== Homo sapiens CLEC19A – C-type lectin domain family 19 member A ==

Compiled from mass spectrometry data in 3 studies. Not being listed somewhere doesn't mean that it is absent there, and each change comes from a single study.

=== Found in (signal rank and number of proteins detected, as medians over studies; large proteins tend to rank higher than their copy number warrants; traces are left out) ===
  anterior lens capsule [#2500 of 5500 (1 study)]
  cerebral organoids [#3600 of 6100 (1 study)]

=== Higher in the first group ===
  embryoid bodies differentiated from human H9 embryonic stem cells vs human H9 embryonic stem cells | embryoid body differentiation vs undifferentiated stem cells | 2.4-fold (n=3)